Lysosome-associated membrane glycoprotein 1 (I79_011073), Cricetulus griseus

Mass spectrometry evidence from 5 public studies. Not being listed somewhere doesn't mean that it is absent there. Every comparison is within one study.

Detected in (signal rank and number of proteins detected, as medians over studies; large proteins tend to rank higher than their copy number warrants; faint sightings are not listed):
• CHO-K1 cells  #940 of 4400 (3 studies, 280 to 2700)
• CHO-K1GS cells  #1200 of 4700 (1 study)
• CHO cells  #760 of 1100 (1 study)

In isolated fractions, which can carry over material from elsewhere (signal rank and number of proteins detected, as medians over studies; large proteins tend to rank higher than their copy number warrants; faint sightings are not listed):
• CHO cells, subcellular fractions pooled  #150 of 4600 (1 study)

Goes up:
• stationary phase (168 h) vs exponential growth phase (96 h) [non-antibody-producing CHO-K1GS cells grown in shake-flask culture]: 1.6× (n=4)